nrd-1, NRD (Yeast Nuclear pre-mRNA Down-regulation) homolog in Caenorhabditis elegans

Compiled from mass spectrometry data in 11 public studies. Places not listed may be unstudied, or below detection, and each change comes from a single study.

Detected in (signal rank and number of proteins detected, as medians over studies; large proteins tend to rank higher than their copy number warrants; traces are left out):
gonad | rank 1600 of 2500 (1 study)
young adult | rank 2300 of 5200 (2 studies, 1900 to 2700)
whole organism | rank 2300 of 4500 (2 studies, 2100 to 2500)
whole animal | rank 2700 of 5200 (2 studies, 2500 to 3000)

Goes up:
day 6 vs day 0, wild type [insoluble protein aggregates from Caenorhabditis elegans]: 1.8-fold (n=3)

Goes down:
daf-2(e1370) vs wild type, both at day 15 of adulthood [whole adult C. elegans worms]: 6.3-fold (n=4)

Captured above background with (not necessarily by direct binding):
Sip1 pull-down vs pre-immune serum control, at 20 °C [antiserum co-immunoprecipitations from lysate of mixed-stage Caenorhabditis elegans worms]: 2.6-fold (n=3)
Hsp16.2 pull-down vs pre-immune serum control, at 20 °C [antiserum co-immunoprecipitations from lysate of mixed-stage Caenorhabditis elegans worms]: 2.9-fold (n=3)
RPB-9::OLLAS pull-down vs wild-type N2 control pull-down [anti-OLLAS pull-downs from young adult Caenorhabditis elegans]: 2.6-fold (n=4, technical repeats)